Suclg1 (Succinate--CoA ligase [ADP/GDP-forming] subunit alpha, mitochondrial) in Rattus norvegicus

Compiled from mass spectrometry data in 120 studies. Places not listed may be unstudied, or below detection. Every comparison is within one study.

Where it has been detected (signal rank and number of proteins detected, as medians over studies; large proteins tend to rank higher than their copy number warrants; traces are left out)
atrial cardiomyocytes [no. 99 of 4400 (1 study)]
spermatids [no. 98 of 4200 (1 study)]
left ventricle [no. 110 of 5400 (1 study)]
spermatocytes [no. 100 of 4300 (1 study)]
left atrium [no. 140 of 5600 (1 study)]
right ventricle [no. 110 of 3200 (2 studies)]
right atrium [no. 170 of 5700 (1 study)]
kidney [no. 150 of 4000 (6 studies, 60 to 1000)]
heart [no. 110 of 2100 (14 studies, middle half 100 to 230)]
heart left ventricle [no. 140 of 3300 (5 studies, 85 to 230)]
kidney tubules [no. 200 of 5900 (1 study)]
NR8383 cells [no. 220 of 6000 (1 study)]
glomerulus [no. 240 of 6200 (1 study)]
heart ventricle [no. 140 of 2100 (1 study)]
muscle [no. 150 of 1400 (1 study)]
submandibular gland [no. 270 of 4700 (1 study)]
neocortex [no. 240 of 3300 (1 study)]
hippocampus [no. 280 of 4000 (11 studies, middle half 210 to 420)]
Sertoli cells [no. 300 of 4400 (1 study)]
spinal cord [no. 340 of 5500 (4 studies, 340 to 570)]
skeletal muscle [no. 240 of 2600 (2 studies, 130 to 350)]
liver [no. 270 of 3300 (13 studies, middle half 220 to 300)]
medial amygdala [no. 330 of 4500 (1 study)]
ependymal cells [no. 170 of 1100 (1 study)]
lateral septum [no. 300 of 3800 (1 study)]
testis [no. 280 of 3000 (4 studies, 180 to 390)]
brain [no. 280 of 3000 (8 studies, middle half 230 to 310)]
neurointermediate lobe of pituitary [no. 460 of 7400 (2 studies, 400 to 520)]
nucleus accumbens [no. 430 of 5900 (2 studies, 390 to 460)]
cerebral cortex [no. 350 of 3900 (1 study)]
R28 cells [no. 370 of 4200 (1 study)]
INS-1 cells [no. 410 of 5000 (1 study)]
cerebellum molecular layer [no. 420 of 5100 (1 study)]
trigeminal ganglion [no. 410 of 4800 (1 study)]
INS-1 832/13 cells [no. 340 of 3200 (1 study)]
frontal cortex [no. 470 of 5800 (2 studies, 210 to 730)]
thymus [no. 400 of 3800 (1 study)]
bone marrow mesenchymal stromal cells [no. 550 of 7300 (1 study)]
cerebellar white matter [no. 500 of 4900 (1 study)]
gastrocnemius muscle [no. 150 of 400 (1 study)]
medial prefrontal cortex [no. 520 of 4500 (1 study)]
cardiomyocyte-neuron co-culture [no. 390 of 2500 (1 study)]
liver microtissues [no. 240 of 880 (1 study)]
lung [no. 600 of 5100 (3 studies, 330 to 1000)]
primary hepatocytes [no. 400 of 2200 (1 study)]
tibialis anterior muscle [no. 220 of 640 (1 study)]
RCS cells [no. 510 of 3400 (1 study)]
cardiomyocytes [no. 540 of 3500 (4 studies, 130 to 580)]
spleen [no. 460 of 2600 (1 study)]
INS-1E cells [no. 720 of 6300 (2 studies, 480 to 960)]
colon [no. 400 of 1800 (1 study)]
plantaris muscle [no. 330 of 1100 (1 study)]
prostate [no. 630 of 3900 (1 study)]
visual cortex [no. 460 of 1900 (1 study)]
spinal dorsal horn [no. 450 of 1700 (1 study)]
cultured neuronal cells [no. 980 of 6300 (1 study)]
cochlea [no. 570 of 2000 (1 study)]
cortical neurons [no. 740 of 3300 (2 studies, 690 to 790)]
retina [no. 340 of 690 (1 study)]
ovary [no. 740 of 2400 (1 study)]
skin [no. 430 of 780 (1 study)]
primitive heart tube [no. 1400 of 7100 (1 study)]
oligodendrocyte precursor cells [no. 1000 of 3400 (1 study)]
heart primordium [no. 1600 of 7200 (1 study)]
cardiac fibroblasts [no. 1000 of 2800 (1 study)]
astrocytes [no. 1300 of 3700 (1 study)]
PC12 cells [no. 1400 of 3700 (2 studies, 1200 to 1600)]
biotube graft [no. 1100 of 1600 (1 study)]

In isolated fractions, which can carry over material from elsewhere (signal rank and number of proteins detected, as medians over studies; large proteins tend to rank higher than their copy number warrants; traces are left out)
INS-1E cells, membranes [no. 200 of 9300 (1 study)]
right ventricle, mitochondria [no. 140 of 2500 (1 study)]
hippocampus, synaptosomes [no. 180 of 2100 (1 study)]
heart, mitochondria [no. 130 of 790 (1 study)]
forebrain, postsynaptic density lattice [no. 89 of 360 (1 study)]
kidney, mitochondria [no. 140 of 810 (1 study)]
forebrain, nucleus [no. 150 of 850 (1 study)]
frontal cortex, synaptosomes [no. 440 of 6700 (1 study)]
hippocampus, synaptoneurosomes [no. 340 of 3800 (1 study)]
outer renal cortex, depleted of abundant proteins [no. 250 of 1500 (1 study)]
striatum, membranes [no. 330 of 2400 (1 study)]
prefrontal cortex, synaptosomes [no. 310 of 1800 (1 study)]
juxtamedullary renal cortex, depleted of abundant proteins [no. 300 of 1500 (1 study)]
spermatids, manchette [no. 450 of 1700 (1 study)]
liver, microsomes [no. 1100 of 5400 (1 study)]
INS-1E cells, nucleus [no. 1900 of 9300 (1 study)]
L6 myoblasts, membranes [no. 1800 of 6200 (1 study)]

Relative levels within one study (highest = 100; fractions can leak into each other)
left ventricle 100, right ventricle 96, left atrium 49, right atrium 42
heart 100, skeletal muscle 42, kidney 35, liver 34, down to lung 5
kidney 100, skeletal muscle 58, testis 46, lung 15
kidney 100, liver 79, brain 49, testis 42
fractions of INS-1E cells: membranes 100, whole 35, nucleus 9, cytoplasm 1

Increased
3 days of differentiation vs undifferentiated myoblasts [membrane-enriched fraction of rat L6 myoblast cell line differentiated into myotubes]: 1.8x (n=3)
7-day myotubes vs undifferentiated myoblasts [membrane-enriched fraction of rat L6 myoblast cell line differentiated into myotubes]: 2.7x (n=3)

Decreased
myocardial infarction vs sham operation, 15 days after operation [heart tissue of rats]: 1.6x (n=3)
Tbx18 transduction vs GFP transduction [neonatal rat ventricular myocytes in culture]: 1.4x (n=5)

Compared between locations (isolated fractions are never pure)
cardiac fibroblasts vs cardiomyocytes [Rattus norvegicus]: 3.4x lower (n=3)
defect callus with scaffold vs contralateral bone, diabetic rats, 21 days [femoral bone tissue of rats]: 1.6x higher (n=4)
cytoplasm vs total lysate [Rattus norvegicus INS-1E cells]: 75x lower (n=3)
membrane fraction vs total lysate [Rattus norvegicus INS-1E cells]: 2.2x higher (n=3)
nucleus vs total lysate [Rattus norvegicus INS-1E cells]: 4.1x lower (n=3)
kidney vs lung [Rattus norvegicus]: 8.1x higher (n=8, technical repeats)
left atrium vs left ventricle [heart tissue of rats]: 2x lower (n=3)
lung vs kidney [Rattus norvegicus]: 6.9x lower (n=4)
skeletal muscle vs liver, both fresh frozen [Rattus norvegicus]: 2.1x higher (n=4)
right atrium vs right ventricle [heart tissue of rats]: 2.3x lower (n=3)
skeletal muscle vs heart [Rattus norvegicus]: 2x lower (n=8, technical repeats)
leg muscle vs kidney [Rattus norvegicus]: 1.6x lower (n=4)
testis vs kidney [Rattus norvegicus]: 2.1x lower (n=4)
testis vs liver [Rattus norvegicus]: 1.8x lower (n=3)